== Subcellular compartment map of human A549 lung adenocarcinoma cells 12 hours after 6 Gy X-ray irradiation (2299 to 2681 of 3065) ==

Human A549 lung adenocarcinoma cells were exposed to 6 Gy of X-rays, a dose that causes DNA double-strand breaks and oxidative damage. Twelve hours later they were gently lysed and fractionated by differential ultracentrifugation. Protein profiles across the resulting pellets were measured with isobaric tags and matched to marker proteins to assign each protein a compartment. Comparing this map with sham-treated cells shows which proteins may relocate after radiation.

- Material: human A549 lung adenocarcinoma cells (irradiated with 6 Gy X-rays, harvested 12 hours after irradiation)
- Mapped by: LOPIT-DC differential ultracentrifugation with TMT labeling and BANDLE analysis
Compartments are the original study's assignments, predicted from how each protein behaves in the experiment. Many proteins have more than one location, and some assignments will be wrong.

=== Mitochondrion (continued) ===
- MRPL13 [Q9BYD1]
- MRPL14 [Q6P1L8]
- MRPL15 [Q9P015]
- MRPL16 [Q9NX20]
- MRPL17 [Q9NRX2]
- MRPL18 [Q9H0U6]
- MRPL19 [P49406]
- MRPL2 [Q5T653]
- MRPL20 [Q9BYC9]
- MRPL21 [Q7Z2W9]
- MRPL22 [Q9NWU5]
- MRPL23 [Q16540]
- MRPL24 [Q96A35]
- MRPL27 [Q9P0M9]
- MRPL28 [Q13084]
- MRPL3 [P09001]
- MRPL30 [Q8TCC3]
- MRPL32 [Q9BYC8]
- MRPL33 [O75394]
- MRPL34 [Q9BQ48]
- MRPL35 [Q9NZE8]
- MRPL37 [Q9BZE1]
- MRPL38 [Q96DV4]
- MRPL39 [Q9NYK5]
- MRPL4 [Q9BYD3]
- MRPL40 [Q9NQ50]
- MRPL41 [Q8IXM3]
- MRPL43 [Q8N983]
- MRPL44 [Q9H9J2]
- MRPL45 [Q9BRJ2]
- MRPL46 [Q9H2W6]
- MRPL47 [Q9HD33]
- MRPL48 [Q96GC5]
- MRPL49 [Q13405]
- MRPL50 [Q8N5N7]
- MRPL53 [Q96EL3]
- MRPL54 [Q6P161]
- MRPL55 [Q7Z7F7]
- MRPL57 [Q9BQC6]
- MRPL58 [Q14197]
- MRPL9 [Q9BYD2]
- MRPS10 [P82664]
- MRPS11 [P82912]
- MRPS12 [O15235]
- MRPS14 [O60783]
- MRPS15 [P82914]
- MRPS16 [Q9Y3D3]
- MRPS17 [Q9Y2R5]
- MRPS18A [Q9NVS2]
- MRPS18B [Q9Y676]
- MRPS18C [Q9Y3D5]
- MRPS2 [Q9Y399]
- MRPS21 [P82921]
- MRPS22 [P82650]
- MRPS23 [Q9Y3D9]
- MRPS24 [Q96EL2]
- MRPS25 [P82663]
- MRPS26 [Q9BYN8]
- MRPS27 [Q92552]
- MRPS28 [Q9Y2Q9]
- MRPS30 [Q9NP92]
- MRPS31 [Q92665]
- MRPS34 [P82930]
- MRPS35 [P82673]
- MRPS5 [P82675]
- MRPS6 [P82932]
- MRPS7 [Q9Y2R9]
- MRPS9 [P82933]
- MRRF [Q96E11]
- MSRB2 [Q9Y3D2]
- MT-CO2 [P00403]
- MT-CYB [P00156]
- MT-ND1 [P03886]
- MT-ND5 [P03915]
- MTARC2 [Q969Z3]
- MTCH1 [Q9NZJ7]
- MTCH2 [Q9Y6C9]
- MTERF3 [Q96E29]
- MTERF4 [Q7Z6M4]
- MTFMT [Q96DP5]
- MTFR1 [Q15390]
- MTFR1L [Q9H019]
- MTHFD1L [Q6UB35]
- MTHFD2 [P13995]
- MTHFS [P49914]: UniProt's location: cytoplasm
- MTIF2 [P46199]
- MTPAP [Q9NVV4]
- MTX1 [Q13505]
- MTX2 [O75431]
- MTX3 [Q5HYI7]
- MUC19 [Q7Z5P9]: UniProt's location: secreted
- MYO19 [Q96H55]
- NADK2 [Q4G0N4]
- NARS2 [Q96I59]
- NDUFA10 [O95299]
- NDUFA11 [Q86Y39]
- NDUFA12 [Q9UI09]
- NDUFA13 [Q9P0J0]
- NDUFA2 [O43678]
- NDUFA3 [O95167]
- NDUFA4 [O00483]
- NDUFA5 [Q16718]
- NDUFA6 [P56556]
- NDUFA7 [O95182]
- NDUFA8 [P51970]
- NDUFA9 [Q16795]
- NDUFAB1 [O14561]
- NDUFAF2 [Q8N183]
- NDUFAF3 [Q9BU61]
- NDUFAF4 [Q9P032]
- NDUFAF5 [Q5TEU4]
- NDUFAF7 [Q7L592]
- NDUFB1 [O75438]
- NDUFB10 [O96000]
- NDUFB11 [Q9NX14]
- NDUFB3 [O43676]
- NDUFB4 [O95168]
- NDUFB5 [O43674]
- NDUFB6 [O95139]
- NDUFB7 [P17568]
- NDUFB8 [O95169]
- NDUFB9 [Q9Y6M9]
- NDUFC2 [O95298]
- NDUFS1 [P28331]
- NDUFS2 [O75306]
- NDUFS3 [O75489]
- NDUFS4 [O43181]
- NDUFS5 [O43920]
- NDUFS6 [O75380]
- NDUFS7 [O75251]
- NDUFS8 [O00217]
- NDUFV1 [P49821]
- NDUFV2 [P19404]
- NDUFV3 [P56181]
- NFS1 [Q9Y697]
- NFU1 [Q9UMS0]
- NGRN [Q9NPE2]
- NIPSNAP1 [Q9BPW8]
- NIPSNAP2 [O75323]
- NIPSNAP3A [Q9UFN0]: UniProt's location: cytoplasm and cytosol
- NLN [Q9BYT8]
- NME4 [O00746]
- NNT [Q13423]
- NOA1 [Q8NC60]
- NSUN4 [Q96CB9]
- NT5DC3 [Q86UY8]
- NUBPL [Q8TB37]
- NUDT19 [A8MXV4]: UniProt's location: peroxisome
- NUDT8 [Q8WV74]
- OAT [P04181]
- OCIAD1 [Q9NX40]: UniProt's location: endosome
- OCIAD2 [Q56VL3]
- OGDH [Q02218]
- OPA1 [O60313]
- OPA3 [Q9H6K4]
- OSGEPL1 [Q9H4B0]
- OXA1L [Q15070]
- OXNAD1 [Q96HP4]
- OXSM [Q9NWU1]
- PALM2AKAP2 [Q9Y2D5]: UniProt's location: apical cell membrane
- PAM16 [Q9Y3D7]
- PARL [Q9H300]
- PC [P11498]
- PCCA [P05165]
- PCCB [P05166]
- PCK2 [Q16822]
- PDF [Q9HBH1]
- PDHA1 [P08559]
- PDHB [P11177]
- PDHX [O00330]
- PDPR [Q8NCN5]
- PGAM5 [Q96HS1]
- PHB1 [P35232]
- PHB2 [Q99623]
- PITRM1 [Q5JRX3]
- PLGRKT [Q9HBL7]: UniProt's location: cell membrane
- PMPCA [Q10713]
- PMPCB [O75439]
- PNPLA4 [P41247]
- PNPT1 [Q8TCS8]
- POLDIP2 [Q9Y2S7]
- POLG2 [Q9UHN1]
- POLRMT [O00411]
- PPA2 [Q9H2U2]
- PPIF [P30405]
- PPOX [P50336]
- PPP1R9A [Q9ULJ8]: UniProt's location: cytoplasm and cytoskeleton
- PPTC7 [Q8NI37]
- PRDX3 [P30048]
- PRDX5 [P30044]
- PRORP [O15091]
- PTCD1 [O75127]
- PTCD2 [Q8WV60]
- PTCD3 [Q96EY7]
- PTGES2 [Q9H7Z7]: UniProt's location: Golgi and cytoplasm
- PTRH1 [Q86Y79]
- PYCR1 [P32322]
- PYCR2 [Q96C36]
- QRSL1 [Q9H0R6]
- RARS2 [Q5T160]
- RCC1L [Q96I51]
- RDH13 [Q8NBN7]
- RHOT1 [Q8IXI2]
- RHOT2 [Q8IXI1]
- RIDA [P52758]
- RMDN1 [Q96DB5]: UniProt's location: cytoplasm and cytoskeleton
- RMDN3 [Q96TC7]
- RMND1 [Q9NWS8]
- RPUSD3 [Q6P087]
- RSAD1 [Q9HA92]
- RTN4IP1 [Q8WWV3]
- SAMM50 [Q9Y512]
- SARS2 [Q9NP81]
- SCO1 [O75880]
- SCO2 [O43819]
- SDHA [P31040]
- SDHB [P21912]
- SDHC [Q99643]
- SDR39U1 [Q9NRG7]
- SFXN1 [Q9H9B4]
- SFXN3 [Q9BWM7]
- SFXN4 [Q6P4A7]
- SFXN5 [Q8TD22]
- SHMT2 [P34897]
- SIRT3 [Q9NTG7]
- SLC25A1 [P53007]
- SLC25A10 [Q9UBX3]
- SLC25A11 [Q02978]
- SLC25A12 [O75746]
- SLC25A13 [Q9UJS0]
- SLC25A15 [Q9Y619]
- SLC25A19 [Q9HC21]
- SLC25A20 [O43772]
- SLC25A22 [Q9H936]
- SLC25A24 [Q6NUK1]
- SLC25A3 [Q00325]
- SLC25A4 [P12235]
- SLC25A5 [P05141]
- SLC25A6 [P12236]
- SLC35A4 [L0R6Q1]
- SLIRP [Q9GZT3]
- SOD2 [P04179]
- SPG7 [Q9UQ90]
- SPRYD4 [Q8WW59]
- SQOR [Q9Y6N5]
- SSBP1 [Q04837]
- STARD7 [Q9NQZ5]
- STOML2 [Q9UJZ1]
- SUCLA2 [Q9P2R7]
- SUCLG1 [P53597]
- SUCLG2 [Q96I99]
- SUPV3L1 [Q8IYB8]
- SURF1 [Q15526]
- SYNJ2BP [P57105]
- TACO1 [Q9BSH4]
- TAMM41 [Q96BW9]
- TARS2 [Q9BW92]
- TBRG4 [Q969Z0]
- TEFM [Q96QE5]
- TFAM [Q00059]
- TFB1M [Q8WVM0]
- TFB2M [Q9H5Q4]
- THEM4 [Q5T1C6]
- THNSL1 [Q8IYQ7]
- TIMM10 [P62072]
- TIMM10B [Q9Y5J6]
- TIMM13 [Q9Y5L4]
- TIMM17B [O60830]
- TIMM21 [Q9BVV7]
- TIMM22 [Q9Y584]
- TIMM23 [O14925]
- TIMM29 [Q9BSF4]
- TIMM44 [O43615]
- TIMM50 [Q3ZCQ8]
- TIMM8A [O60220]
- TIMM8B [Q9Y5J9]
- TIMM9 [Q9Y5J7]
- TIMMDC1 [Q9NPL8]
- TK2 [O00142]
- TMEM11 [P17152]
- TMEM126A [Q9H061]
- TMEM160 [Q9NX00]
- TMEM223 [A0PJW6]
- TMEM70 [Q9BUB7]
- TOMM20 [Q15388]
- TOMM22 [Q9NS69]
- TOMM40 [O96008]
- TOMM5 [Q8N4H5]
- TOMM6 [Q96B49]
- TOMM70 [O94826]
- TRAP1 [Q12931]
- TRIAP1 [O43715]
- TRMT10C [Q7L0Y3]
- TRMT61B [Q9BVS5]
- TRMU [O75648]
- TSFM [P43897]
- TSPO [P30536]
- TST [Q16762]
- TTC19 [Q6DKK2]
- TUFM [P49411]
- TXN2 [Q99757]
- TXNRD2 [Q9NNW7]
- UNG [P13051]
- UQCC1 [Q9NVA1]
- UQCC2 [Q9BRT2]
- UQCR10 [Q9UDW1]
- UQCRB [P14927]
- UQCRC1 [P31930]
- UQCRC2 [P22695]
- UQCRFS1 [P47985]
- UQCRH [P07919]
- UQCRQ [O14949]
- VARS2 [Q5ST30]
- VDAC1 [P21796]
- VDAC2 [P45880]
- VDAC3 [Q9Y277]
- VWA8 [A3KMH1]
- WARS2 [Q9UGM6]
- YARS2 [Q9Y2Z4]
- YBEY [P58557]: UniProt's location: nucleus
- YME1L1 [Q96TA2]
- ZNF185 [O15231]: UniProt's location: cytoplasm and cytoskeleton

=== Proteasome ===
- ABCE1 [P61221]
- ABCF1 [Q8NE71]
- ADRM1 [Q16186]
- AIMP1 [Q12904]
- AIMP2 [Q13155]
- AKAP13 [Q12802]
- ALDH16A1 [Q8IZ83]
- ARHGEF28 [Q8N1W1]
- ASCC1 [Q8N9N2]: UniProt's location: nucleus
- ASCC2 [Q9H1I8]: UniProt's location: nucleus
- ASCC3 [Q8N3C0]
- BTBD10 [Q9BSF8]
- BUD23 [O43709]
- BYSL [Q13895]
- C17orf75 [Q9HAS0]
- CAD [P27708]
- CCT2 [P78371]
- CCT3 [P49368]
- CCT4 [P50991]
- CCT5 [P48643]
- CCT6A [P40227]
- CCT7 [Q99832]
- CCT8 [P50990]
- CDV3 [Q9UKY7]
- DARS1 [P14868]
- DDX41 [Q9UJV9]
- DERA [Q9Y315]
- DNAJC21 [Q5F1R6]
- DUSP12 [Q9UNI6]
- ECPAS [Q5VYK3]
- EEF1E1 [O43324]
- EFL1 [Q7Z2Z2]
- EIF1 [P41567]
- EIF1AX [P47813]
- EIF1AY [O14602]
- EIF2B3 [Q9NR50]
- EIF2B4 [Q9UI10]
- EIF2B5 [Q13144]
- EIF2D [P41214]
- EIF3A [Q14152]
- EIF3B [P55884]
- EIF3C [Q99613]
- EIF3D [O15371]
- EIF3E [P60228]
- EIF3F [O00303]
- EIF3G [O75821]
- EIF3H [O15372]
- EIF3I [Q13347]
- EIF3J [O75822]
- EIF3K [Q9UBQ5]
- EIF3L [Q9Y262]
- EIF3M [Q7L2H7]
- EIF4B [P23588]
- EIF5B [O60841]
- EML1 [O00423]
- EML4 [Q9HC35]
- EPRS1 [P07814]
- FOCAD [Q5VW36]
- GEMIN2 [O14893]
- GNL3L [Q9NVN8]: UniProt's location: nucleus and nucleolus
- HTATSF1 [O43719]: UniProt's location: nucleus and chromosome